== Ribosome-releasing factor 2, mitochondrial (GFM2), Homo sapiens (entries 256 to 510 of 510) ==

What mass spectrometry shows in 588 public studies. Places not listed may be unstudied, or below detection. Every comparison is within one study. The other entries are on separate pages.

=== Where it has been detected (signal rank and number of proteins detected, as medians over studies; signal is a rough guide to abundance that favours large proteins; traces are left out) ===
• HCC1937 cells: #2700 of 4100 (1 study)
• vertebra bone marrow: #3100 of 5400 (1 study)
• blood platelets: #2700 of 4100 (1 study)
• transplanted colon organoids: #2900 of 4700 (1 study)
• GAMG cells: #3600 of 7000 (2 studies, 2400 to 4700)
• SW620 cells: #3500 of 6800 (3 studies, 3200 to 4100)
• Ramos cells: #3500 of 6700 (2 studies, 3300 to 3800)
• SNU-387 cells: #3400 of 6300 (2 studies, 2600 to 4200)
• HFFF2 cells (Homo sapiens with Human betaherpesvirus 5): #3600 of 6800 (1 study)
• cultured adipocytes: #3400 of 6000 (1 study)
• midbrain organoids: #3400 of 6300 (1 study)
• RPMI-8226 cells: #3000 of 4900 (3 studies, 910 to 3600)
• colon cancer cells: #3400 of 6100 (1 study)
• 1321N1 cells: #4500 of 11000 (1 study)
• dermal lymphatic endothelial cells: #3000 of 4600 (1 study)
• aortic smooth muscle cells: #3200 of 5300 (1 study)
• fibroblasts (Homo sapiens with human cytomegalovirus): #3600 of 6600 (1 study)
• LS180 cells: #4600 of 11000 (1 study)
• HLE-B3 cells: #3000 of 4600 (1 study)
• CD4+ T cells: #3900 of 7700 (2 studies, 3700 to 4100)
• SUM159PT cells: #3300 of 5600 (3 studies, 1300 to 3600)
• pancreatic islets: #3700 of 6900 (1 study)
• T24 cells: #3900 of 7700 (2 studies, 3000 to 4800)
• A2780 cells: #3900 of 7600 (2 studies, 3300 to 4400)
• NCI-H2030 cells: #3500 of 6200 (1 study)
• synovial fibroblasts: #3400 of 6000 (1 study)
• MOLT-4 cells: #3500 of 6100 (1 study)
• iPSC-derived retinal pigment epithelium: #3900 of 7600 (1 study)
• HEK293T cells (Homo sapiens with Severe acute respiratory syndrome coronavirus 2): #3200 of 5200 (1 study)
• KG-1 cells: #3500 of 6000 (1 study)
• QBI-293 cells: #3700 of 7000 (1 study)
• RS4;11 cells: #3400 of 5800 (1 study)
• LS1034 cells: #4000 of 7900 (1 study)
• osteosarcoma cells: #3800 of 7100 (1 study)
• white matter: #3700 of 6900 (1 study)
• kidney tubular epithelial cells: #4300 of 9200 (1 study)
• U1 cells (Homo sapiens with Human immunodeficiency virus 1): #3600 of 6400 (1 study)
• prostate cancer organoids: #3800 of 7100 (1 study)
• medulloblastoma: #4000 of 7700 (2 studies, 3800 to 4200)
• HFFF2 cells: #3700 of 6700 (1 study)
• ME-1 cells: #3400 of 5800 (1 study)
• synovial membrane: #3800 of 7000 (1 study)
• kidney: #3400 of 5400 (2 studies, 2900 to 3900)
• breast tumor: #3100 of 4600 (1 study)
• LX-2 cells: #3900 of 7300 (2 studies, 3600 to 4200)
• HK-2 cells (Homo sapiens with Severe acute respiratory syndrome coronavirus 2): #3000 of 4300 (1 study)
• SW1990 cells: #3800 of 7000 (1 study)
• Kasumi-1 cells: #3100 of 4500 (3 studies, 2500 to 3300)
• fibroblasts: #3900 of 7300 (3 studies, 2300 to 4400)
• OE33 cells: #3400 of 5500 (1 study)
• T-ALL cells: #4000 of 7500 (1 study)
• embryoid bodies: #3900 of 7200 (1 study)
• colon organoids: #4000 of 7500 (1 study)
• mobilized peripheral blood CD34+ cells: #4200 of 8300 (1 study)
• A549 cells (Homo sapiens with Human adenovirus C serotype 5): #3500 of 5600 (1 study)
• bronchoalveolar lavage fluid: #3200 of 4600 (1 study)
• medulloblastoma tumor: #4200 of 8300 (1 study)
• KM12 cells: #3400 of 5500 (2 studies, 2300 to 4600)
• A549-hACE2 cells: #3800 of 6700 (1 study)
• peripheral blood leukemia cells: #3500 of 5600 (3 studies, 2900 to 3600)
• T cells: #3300 of 5100 (1 study)
• Jurkat cells: #4000 of 7500 (9 studies, middle half 3800 to 4400)
• placenta barrier model: #3900 of 7000 (1 study)
• lentoid bodies: #4400 of 8700 (1 study)
• foreskin fibroblasts: #4000 of 7200 (1 study)
• retinal pigment epithelium: #4000 of 7100 (1 study)
• ML-2 cells: #3600 of 5800 (1 study)
• A549-hACE2 cells (Homo sapiens with Severe acute respiratory syndrome coronavirus 2): #3900 of 6700 (1 study)
• melanoma: #4100 of 7400 (2 studies, 3800 to 4400)
• blastocyst: #3600 of 5800 (1 study)
• MDA-MB-468 cells: #4000 of 6700 (3 studies, 1400 to 4500)
• peripheral blood mononuclear cells: #3700 of 5700 (2 studies, 3000 to 4300)
• iPSC-derived myoblasts: #3700 of 5700 (1 study)
• A375R cells: #3600 of 5600 (1 study)
• MelJuSo cells: #4000 of 6700 (1 study)
• tumor pericytes: #3600 of 5600 (1 study)
• IMR-90 cells: #4200 of 7500 (1 study)
• leukemic stem/progenitor cells: #4400 of 7800 (1 study)
• BT-474 cells: #3900 of 6100 (3 studies, 1100 to 4000)
• MV4-11 cells: #4200 of 7000 (4 studies, 3600 to 4400)
• DKFZ-BT66 cells: #3700 of 5700 (1 study)
• ARPE-19 cells: #4500 of 8300 (1 study)
• testis: #3800 of 5700 (1 study)
• OCI-AML5 cells: #3800 of 5900 (1 study)
• endothelial colony forming cells: #4500 of 8300 (1 study)
• LGG275 astrocytoma cells: #3600 of 5300 (1 study)
• colorectal tumor: #5000 of 10000 (1 study)
• pelvis bone marrow: #3700 of 5500 (1 study)
• SW480 cells: #4500 of 7900 (5 studies, 3300 to 5900)
• peripheral blood AML blasts: #3800 of 5500 (1 study)
• ovarian clear cell carcinoma cells: #4000 of 6100 (1 study)
• MCF7 and T47D cells: #4400 of 7400 (1 study)
• A549-ACE2 cells: #4100 of 6300 (1 study)
• OCI-AML3 cells: #4000 of 6000 (1 study)
• hTERT RPE-1 cells: #4500 of 7800 (2 studies, 4000 to 5100)
• glioma stem cells: #4300 of 7000 (3 studies, 2200 to 5900)
• HT-29 cells: #4700 of 8300 (4 studies, 3100 to 5000)
• renal proximal tubular epithelial cells: #4500 of 7500 (1 study)
• hepatic stellate cells: #4200 of 6400 (1 study)
• DKFZ-BT40 cells: #3900 of 5600 (1 study)
• WM239A cells: #4400 of 7200 (1 study)
• fibroblasts (Homo sapiens with Murine respirovirus): #4500 of 7300 (1 study)
• renal proximal tubular epithelial cells (Homo sapiens with BK polyomavirus): #4500 of 7500 (1 study)
• A549-ACE2 cells (Homo sapiens with Severe acute respiratory syndrome coronavirus 2): #4200 of 6300 (1 study)
• enteroids: #4200 of 6300 (1 study)
• umbilical vein endothelial cells: #4200 of 6300 (2 studies, 3800 to 4500)
• bone marrow mesenchymal stem cells: #4400 of 7100 (1 study)
• H460 cells: #4300 of 6500 (1 study)
• exocrine pancreas: #4400 of 6700 (1 study)
• HEK293 Flp-In cells: #4900 of 8400 (1 study)
• SEM cells: #4800 of 8100 (1 study)
• iPSC-derived dopaminergic neurons: #5000 of 8800 (1 study)
• SKM-1 cells: #4200 of 6000 (1 study)
• SKOV3-IP1 cells: #4400 of 6300 (1 study)
• HMy2.C1R cells: #4900 of 7700 (1 study)
• pancreatic neuroendocrine neoplasm: #4600 of 7000 (1 study)
• MFM223 and MDA-MB-231 cells: #4600 of 6900 (1 study)
• cardiac endothelial cells: #5100 of 8400 (1 study)
• osteoblasts: #4700 of 7100 (1 study)
• 1BR3-hTERT cells: #4800 of 7400 (1 study)
• liver endothelial cells: #5100 of 8400 (1 study)
• DLD-1 cells: #4600 of 6600 (5 studies, 2600 to 4800)
• aortic endothelial cells: #5200 of 8600 (1 study)
• blood outgrowth endothelial cells: #5100 of 8300 (1 study)
• Flp-In 293 cells: #4900 of 7700 (1 study)
• brain endothelial cells: #5300 of 8500 (1 study)
• trophectoderm-like cells: #5300 of 8600 (1 study)
• EBC-1 cells: #4800 of 7100 (1 study)
• lung endothelial cells: #5400 of 8500 (1 study)
• ovarian tumor: #5500 of 8900 (1 study)
• LM2 cells: #5100 of 7400 (1 study)
• articular chondrocytes: #5000 of 7200 (1 study)
• microglia: #5000 of 7200 (1 study)
• kidney endothelial cells: #5500 of 8500 (1 study)
• HUVEC: #5500 of 8500 (3 studies, 3400 to 5600)
• lung: #6000 of 9800 (2 studies, 5500 to 6400)

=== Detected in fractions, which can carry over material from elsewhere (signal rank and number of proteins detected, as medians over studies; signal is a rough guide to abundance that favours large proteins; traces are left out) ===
• DOK cells, migrasomes: #90 of 2300 (1 study)
• U2OS cells, mitochondria: #370 of 2100 (1 study)
• SH-SY5Y cells, mitochondria: #450 of 3000 (1 study)
• HepG2 cells, mitochondria: #350 of 1700 (1 study)
• HEK293 cells, mitochondria: #730 of 2900 (3 studies, 640 to 2100)
• K562 cells, mitochondria: #770 of 3100 (1 study)
• HEK293T cells, mitochondria: #770 of 2800 (1 study)
• brain white matter, myelin: #1200 of 4600 (1 study)
• glioblastoma cells, mitochondria-associated membranes: #1500 of 7500 (1 study)
• angular gyrus, sarkosyl-insoluble fraction: #1600 of 7500 (1 study)
• PC-3 cells, membranes: #1300 of 4600 (1 study)

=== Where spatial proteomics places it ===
• mitochondrion: U2OS cells, NCI-H1975 cells, NCI-H2009 cells, Flp-In 293 cells, MRC-5 cells, liver, HEK293 cells, SGBS adipocytes, THP-1 cells, iNeurons, iPSC-CMs, CFBE41o- cells, A549 cells
• mitochondrial matrix: HEK293 cells, HCC827 cells, NCI-H322 cells, U251 cells

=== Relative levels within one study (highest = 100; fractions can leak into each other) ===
• autonomic ganglia cancer cell lines 100, biliary tract cancer cell lines 95, pleura cancer cell lines 90, upper aerodigestive tract cancer cell lines 87, down to haematopoietic and lymphoid cancer cell lines 46
• HCC1569 cells 100, SK-BR-3 cells 82, LCC2 cells 76, HCC1937 cells 71, down to HCC1187 cells 52
• HCC1419 cells 100, MCF7 cells 66, HCC38 cells 63, BT-20 cells 60, down to SUM149PT cells 41
• PLB-985 cells 100, HL-60 cells 92, SIG-M5 cells 83, THP-1 cells 74, down to PL-21 cells 17
• A375 cells 100, G-361 cells 86, SK-MEL-3 cells 83, SH-4 cells 74, down to RPMI-7951 cells 45
• MN-60 cells 100, MOLT-13 cells 77, HAL-01 cells 73, COG-LL-356h cells 72, down to PEER cells 42
• SNU-182 cells 100, HuH-1 cells 73, HepG2 cells 64, Hep3B cells 59, down to HuH-6 cells 10
• MIA PaCa-2 cells 100, HPAC cells 66, AsPC-1 cells 51, Panc 10.05 cells 42, down to PANC-1 cells 27
• SNU-182 cells 100, HuH-1 cells 73, HepG2 cells 64, Hep3B cells 59, down to Huh-6 cells 10
• fractions of neural stem cells: cytosol 100, whole 76, nucleus 29
• fractions of MDA-MB-231 cells: motile vesicles 100, blebbisomes 43, large extracellular vesicles 36, small extracellular vesicles 8

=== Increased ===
• adrenocortical tumour vs normal adrenal tissue, in adrenal gland tissue from children: 1.7-fold (n=32)
• triple-negative breast tumor vs matched adjacent non-tumor tissue, in surgically resected breast tissue from patients with triple-negative breast cancer: 1.5-fold (n=9)
• doxycycline-induced EWSR1-FLI1 knockdown vs untreated, in human CHLA-10 Ewing sarcoma cells with doxycycline-inducible EWSR1-FLI1 shRNA: 1.6-fold (n=3)
• 120 days of differentiation vs undifferentiated stem cells, in human neocortex-derived neuroepithelial stem cell cultures: 2.4-fold (n=2)
• rosiglitazone vs solvent control, in adipocytes differentiated in culture from stromal vascular fraction cells of human subcutaneous adipose tissue: 2.8-fold (n=7)
• doxycycline-induced EWSR1-FLI1 knockdown vs untreated, in human EW-1 Ewing sarcoma cells with doxycycline-inducible EWSR1-FLI1 shRNA: 1.7-fold (n=3)
• serum-free substitute vs fetal bovine serum at seeding, 1 week culture, in 3D spheroids of primary human hepatocytes: 1.7-fold (n=4)
• HCMV infection (72 h) vs mock, in wild-type cells, in human HFF-1 foreskin fibroblasts: 1.6-fold (n=4)
• Torin2 (24 h) vs DMSO, in human HMC3 microglial cells: 1.6-fold (n=3)
• induced hepatocytes vs iPSCs, both control, in induced hepatocytes differentiated from human iPSCs in culture vs human induced pluripotent stem cells: 1.9-fold (n=5)
• Ngn2-induced neurons (18 days) vs hiPSCs, in human hiPSC-derived Ngn2-induced neurons vs human hiPSCs: 2.7-fold (n=2)
• FAM134A/B/C, TEX264 and CCPG1 quintuple knockout vs wild type, in day-12 induced neurons derived from human H9 embryonic stem cells: 1.4-fold (n=3)
• day 7 of neuronal induction vs undifferentiated iPSCs, in human iPSC-derived cells carrying doxycycline-inducible NGN2, cultured feeder-free: 1.7-fold (n=3)
• day 14 of neuronal induction vs undifferentiated iPSCs, in human iPSC-derived cells carrying doxycycline-inducible NGN2, cultured feeder-free: 1.9-fold (n=3)
• day 60 vs day 5 of maturation, wild type, in human iPSC-derived cardiomyocytes: 2.1-fold (n=3)
• day 60 vs day 5 of maturation, cTnC D65A mutant, in human iPSC-derived cardiomyocytes: 2.7-fold (n=3)
• day 7 of neuronal differentiation vs undifferentiated iPSCs, in human KOLF2.1J iPSCs differentiated into neurons in culture: 1.9-fold (n=5)
• day 10 of neuronal differentiation vs undifferentiated iPSCs, in human KOLF2.1J iPSCs differentiated into neurons in culture: 1.7-fold (n=5)
• day 5 vs day 0 of doxycycline-induced NGN3 differentiation, in human NGN3-inducible iPSC-derived neurons (NGN3m line) differentiated in culture: 3-fold (n=3)
• day 5 vs day 3 of doxycycline-induced NGN3 differentiation, in human NGN3-inducible iPSC-derived neurons (NGN3m line) differentiated in culture: 2.7-fold (n=3)
• day 7 of differentiation vs day 0 iPSCs, in human Ff-I01 iPSCs differentiated into hepatocyte-like cells in 2D culture: 1.5-fold (n=3)
• day 11 of differentiation vs day 0 iPSCs, in human Ff-I01 iPSCs differentiated into hepatocyte-like cells in 2D culture: 1.4-fold (n=3)
• day 13 of differentiation vs day 0 iPSCs, in human Ff-I01 iPSCs differentiated into hepatocyte-like cells in 2D culture: 1.4-fold (n=3)
• day 17 of differentiation vs day 0 iPSCs, in human Ff-I01 iPSCs differentiated into hepatocyte-like cells in 2D culture: 2.4-fold (n=2)
• day 21 of differentiation vs day 0 iPSCs, in human Ff-I01 iPSCs differentiated into hepatocyte-like cells in 2D culture: 1.4-fold (n=3)
• imatinib-resistant ImR vs parental K562, both drug-free, in human K562 chronic myeloid leukemia cells and their imatinib-resistant derivative ImR: 1.4-fold (n=4)
• differentiation day 3 (72 h) vs proliferating myoblasts (day -1), in immortalized human KM155C25 skeletal muscle satellite cells: 1.4-fold (n=3)
• differentiation day 4 (96 h) vs proliferating myoblasts (day -1), in immortalized human KM155C25 skeletal muscle satellite cells: 1.5-fold (n=3)
• lymphocyte-rich hepatocellular carcinoma vs adjacent normal tissue, in formalin-fixed paraffin-embedded liver tissue from patients with hepatocellular carcinoma: 1.6-fold (n=13)
• LNCaP prostate cancer cells vs benign RWPE-1 cells, both in MEM, in human LNCaP prostate cancer cells vs human RWPE-1 benign prostate epithelial cells: 1.6-fold (n=3)
• STARD7 shRNA knockdown vs control shRNA, in human MCF7 breast cancer cells: 1.7-fold (n=3)
• palbociclib (7 days) vs DMSO, in serum-containing medium, in human MDA-MB-231 breast cancer cells: 1.8-fold (n=2)
• palbociclib (7 days) vs DMSO, serum-free medium for the last 24 h, in human MDA-MB-231 breast cancer cells: 1.8-fold (n=3)
• CPYPP (10 µM, 24 h) vs untreated, in human MDA-MB-435 cells: 1.7-fold (n=2)
• ALKAL2 with lorlatinib vs ALKAL2 alone, 24 h, in human NB1 neuroblastoma cells: 1.4-fold (n=2)
• PRLX-93936 (500 nM, 10 h) vs DMSO, in human PANC-1 pancreatic cancer cells: 1.6-fold (n=3)
• RMC-7977 (168 h) vs DMSO, in human PANC-1 pancreatic cancer cells: 1.5-fold (n=3)
• day 59 duct-like organoids vs day 13 pancreatic progenitors, in pancreatic cells differentiated in vitro from human embryonic stem cell line HUES8: 1.5-fold (n=3)
• 500 nM brequinar (7 days) vs DMSO, in human PaTu-8902 pancreatic cancer cells: 1.4-fold (n=3)
• 5 uM brequinar (7 days) vs DMSO, in human PaTu-8902 pancreatic cancer cells: 1.3-fold (n=3)
• ZNF217 knockout vs wild type, in human RC-K8 lymphoma cell clones: 1.5-fold (n=4)
• HFrEF without right ventricular dysfunction vs non-failing donor hearts, in right ventricular myocardium of human hearts: 1.9-fold (n=10)
• HFrEF with right ventricular dysfunction vs non-failing donor hearts, in right ventricular myocardium of human hearts: 2.3-fold (n=10)
• differentiated vs undifferentiated, wild type, in human SH-SY5Y neuroblastoma cells: 1.5-fold (n=3)
• differentiation for 10 days vs undifferentiated, wild type, in human SH-SY5Y neuroblastoma cells: 2.1-fold (n=3)
• SW620 vs SW480 cells, in human SW620 colorectal adenocarcinoma cells vs human SW480 colorectal adenocarcinoma cells: 1.9-fold (n=3)
• MVA infection (12 h) vs mock-infected (12 h), in PMA-differentiated human THP-1 macrophages: 1.3-fold (n=2)

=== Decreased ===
• ZDHHC9 knockdown vs control shRNA, in human 143B osteosarcoma cells: 2.5-fold (n=3)
• CR-1-31-B (10 nM, 36 h) vs DMSO, in BRAF-inhibitor-resistant human A375R melanoma cells selected with PLX4032: 1.6-fold (n=4)
• novel reassortant OROV infection vs mock, in brain organoids derived from human induced pluripotent stem cells: 2.1-fold (n=3)
• 3D culture vs 2D culture, in human C3A hepatocellular carcinoma cells: 1.7-fold (n=3)
• hESC-macrophage engraftment vs no macrophages, day 3, in engineered cardiac microtissues from human embryonic stem cell-derived cardiomyocytes and fibroblasts: 2.2-fold (n=7)
• day 70 vs day 0 of differentiation, in human cerebral organoids derived from stem cells: 1.7-fold (n=4)
• day 120 vs day 0 of differentiation, in human cerebral organoids derived from stem cells: 1.6-fold (n=4)
• 90 days of differentiation vs undifferentiated stem cells, in human neocortex-derived neuroepithelial stem cell cultures: 2.1-fold (n=3)
• invasive carcinoma vs FOXJ1-negative epithelium, in laser-microdissected epithelial cells from human fallopian tube lesions and high-grade serous carcinoma: 1.6-fold (n=6)
• CSC-enriched spheroids in serum-free 3D culture vs adherent parental cells in serum-containing medium, in human HCT116 colorectal cancer cells: 6.7-fold (n=3)
• ATP5F1B knockout vs wild type, in human HEK293 cells: 1.7-fold (n=3)
• chronic heat stress 39 °C for 1 day vs 37 °C, wild type, in human HEK293T cells: 1.5-fold (n=3)
• elesclomol with CuCl2 vs vehicle (DMSO), in human HT-1080 fibrosarcoma cells: 1.5-fold (n=3)
• hydrogen peroxide (2 h, lysed 24 h later) vs untreated, in proliferative early-passage human IMR90 lung fibroblasts: 2.4-fold (n=3)
• apical-out suspension culture vs Matrigel culture, both in differentiation medium for 6 days, in human jejunal enteroids derived from adult stem cells: 2.6-fold (n=4)
• chronic BRAF-inhibitor resistant vs parental, both DMSO-treated, in human K029A melanoma cells: 2.2-fold (n=3)
• heat shock (0 h recovery) vs mock shock, in NP-40-soluble proteins of human K562 cells: 1.5-fold (n=3)
• heat shock (1 h recovery) vs mock shock, in NP-40-soluble proteins of human K562 cells: 1.4-fold (n=3)
• heat shock (2 h recovery) vs mock shock, in NP-40-soluble proteins of human K562 cells: 1.4-fold (n=3)
• TR-57 (150 nM, 48 h) vs DMSO vehicle, in human MDA-MB-231 triple-negative breast cancer cells: quantified only in DMSO control (n=11)
• crenolanib plus HPI-1 combination vs DMSO control, in human MOLM-14 acute myeloid leukemia cells: 1.4-fold (n=3)
• IGF1 supplementation vs none, day 7 of differentiation, in primary human myotubes differentiated in culture from skeletal muscle myoblasts in serum-free medium: 1.5-fold (n=4)
• IGF1 supplementation vs none, day 8 of differentiation, in primary human myotubes differentiated in culture from skeletal muscle myoblasts in serum-free medium: 1.6-fold (n=4)
• day 10 vs day 1 of differentiation, with IGF1, in primary human myotubes differentiated in culture from skeletal muscle myoblasts in serum-free medium: 1.6-fold (n=4)
• PC3 prostate cancer cells vs benign RWPE-1 cells, both in MEM, in human PC3 prostate cancer cells vs human RWPE-1 benign prostate epithelial cells: 1.6-fold (n=3)
• compound T (48 h) vs DMSO, in human PC3 cells: 1.9-fold (n=3)
• STAU1 knockdown vs control, in human RD embryonal rhabdomyosarcoma cells: 2.5-fold (n=3)
• palbociclib alone (enlarged) vs palbociclib plus Torin1 for 6 days, in human RPE1 cells arrested in G1 with palbociclib: 1.4-fold (n=3)
• 10 µM TBBPA vs DMSO (8 days), in in vitro differentiated human SGBS adipocytes: 2.6-fold (n=4)
• West Nile virus infection vs mock, in human SK-N-SH neuroblastoma cells: 2.4-fold (n=3)
• CPSF6 knockdown vs non-silencing control, both at 37 °C, in human U-2 OS osteosarcoma cells: 1.5-fold (n=4)

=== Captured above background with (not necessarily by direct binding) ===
• FLAG-AK2 pull-down vs empty vector pull-down, both SDA crosslinked in cells, in anti-FLAG pull-downs from human 293 cells transfected with FLAG-AK2 vs anti-FLAG pull-downs from human 293 cells transfected with empty vector: 2.4-fold (n=3)
• GTPBP8-BirA* vs mitochondrial targeting sequence-BirA* control, in streptavidin pull-downs of biotinylated proteins from mitochondria of human HEK293 Flp-In T-REx cells expressing BirA* fusions: 5.2-fold (n=3)
• GTPBP8 S124A-BirA* vs mitochondrial targeting sequence-BirA* control, in streptavidin pull-downs of biotinylated proteins from mitochondria of human HEK293 Flp-In T-REx cells expressing BirA* fusions: 4.5-fold (n=3)
• MTS-APEX2 labelling pull-down vs negative control, in streptavidin pull-downs of biotin-labelled proteins from human HEK293 cells expressing mitochondrial matrix-targeted APEX2: 82-fold (n=3)
• CPOX-HA pull-down vs mock, in anti-HA pull-downs from human HEK293 cells: 2.6-fold (n=4)
• TwinStrep-AMPK alpha1 pull-down vs vector control pull-down, in Strep affinity pull-downs from human HEK293T cells: 7-fold (n=3)
• lysosomal APEX2 (LAMP1) vs cytosolic APEX2 (NES), in streptavidin pull-downs of APEX2-biotinylated proteins from human HEK293T cells: 2.7-fold (n=3)
• PRICKLE2 miniTurboID vs miniTurboID alone, in streptavidin pull-downs of biotinylated proteins from human HEK293 T-REx cells expressing miniTurboID-V5: 3.8-fold (n=5)
• FOXA1-BioID vs GFP-BioID, in streptavidin pull-downs of BioID fusions from human LNCaP cells: 3.8-fold (n=3)

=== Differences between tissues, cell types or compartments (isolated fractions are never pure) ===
• membrane/organelle fraction vs cytosol, resting cells, in Homo sapiens CD4+ T cells: 3.2-fold higher (n=3)
• FOXJ1-positive vs FOXJ1-negative epithelium, in laser-microdissected epithelial cells from human fallopian tube lesions and high-grade serous carcinoma: 2.1-fold higher (n=25)
• HepG2 cells vs PH5CH hepatocytes, in Homo sapiens: 2.4-fold higher (n=3)
• HT-29 cells vs iPSCs, in Homo sapiens: 1.6-fold higher (n=3)
• 100,000 g pellet vs 10,000 g pellet, in extracellular vesicles from conditioned medium of human Jurkat cells: quantified only in 100K pellet (n=3)
• MoVes vs small EVs, in extracellular vesicles from human MDA-MB-231 breast cancer cells: 13-fold higher (n=3)
• nucleus vs whole cell input, in human neural stem cells: 2.7-fold lower (n=4)
• nucleus vs cytosol, in human neural stem cells: 3.5-fold lower (n=4)